Transporter (BT_4688) in Bacteroides thetaiotaomicron [Q89YP3]

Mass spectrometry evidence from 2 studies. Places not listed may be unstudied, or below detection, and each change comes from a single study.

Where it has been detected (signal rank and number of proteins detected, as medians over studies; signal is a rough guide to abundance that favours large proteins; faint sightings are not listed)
  cultured cells  no. 1200 of 1900 (1 study)

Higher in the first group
  BT1221 (G6PDH) deletion vs wild type, in whole cells of Bacteroides thetaiotaomicron VPI-5482: 30x (n=6)
  rokA (glucokinase) deletion vs wild type, in whole cells of Bacteroides thetaiotaomicron VPI-5482: 36x (n=5)
  rokA deletion in ppGpp0 background vs ppGpp0 alone, in whole cells of Bacteroides thetaiotaomicron VPI-5482: 9.4x (n=6)

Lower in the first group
  ppGpp0 in rokA deletion vs rokA deletion alone, in whole cells of Bacteroides thetaiotaomicron VPI-5482: 7.4x (n=5)